psma4, Proteasome subunit alpha type, Danio rerio

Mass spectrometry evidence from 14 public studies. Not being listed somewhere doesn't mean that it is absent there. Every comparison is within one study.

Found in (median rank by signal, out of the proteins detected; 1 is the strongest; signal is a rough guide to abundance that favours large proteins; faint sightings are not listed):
PAC2 cells	no. 150 of 6400 (1 study)
endothelial cells	no. 260 of 2000 (1 study)
larva	no. 260 of 1300 (1 study)
liver	no. 670 of 5200 (1 study)
testis	no. 330 of 1100 (1 study)
sperm	no. 690 of 4700 (1 study)
atrium	no. 770 of 5300 (1 study)
ventricle	no. 800 of 5000 (1 study)
larval trunk	no. 1100 of 5700 (1 study)
gut	no. 340 of 480 (1 study)
embryo	no. 890 of 2700 (2 studies, 250 to 1500)
eye	no. 950 of 2700 (1 study)
heart	no. 780 of 1200 (1 study)

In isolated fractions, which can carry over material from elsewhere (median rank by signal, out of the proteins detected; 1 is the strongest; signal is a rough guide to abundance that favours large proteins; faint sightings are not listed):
lens, nucleus	no. 230 of 1500 (1 study)
lens, cortex	no. 280 of 1600 (1 study)

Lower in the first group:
bbs1 knockout vs wild type [whole eyes of adult zebrafish]: 2.5x (n=4)